SM 41:1;2O

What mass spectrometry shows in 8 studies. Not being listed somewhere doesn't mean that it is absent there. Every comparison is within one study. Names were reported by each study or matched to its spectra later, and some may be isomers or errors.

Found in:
• liver (Mus musculus); 2 studies
• whole body (Haemonchus contortus); 1 study
• HCT116 cells (Homo sapiens); 1 study
• A549 cells (Homo sapiens); 1 study
• A549 cells (Homo sapiens with Rickettsia parkeri); 1 study
• MIA PaCa-2 cells (Homo sapiens); 1 study
• PANC-1 cells (Homo sapiens); 1 study
• adipose tissue (Mus musculus); 1 study
• lung (Mus musculus); 1 study

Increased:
• whole-body Gclc knockout vs wild type, both tamoxifen-treated [serum of adult mice]: 1.6-fold (n=4)
• outer layer of 3D spheroid vs 2D monolayer [human HCT 116 colon carcinoma cells]: 1.6-fold (n=4)

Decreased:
• chronic 10% CCl4 vs olive oil control [liver of adult male mice]: 1.6-fold (n=6)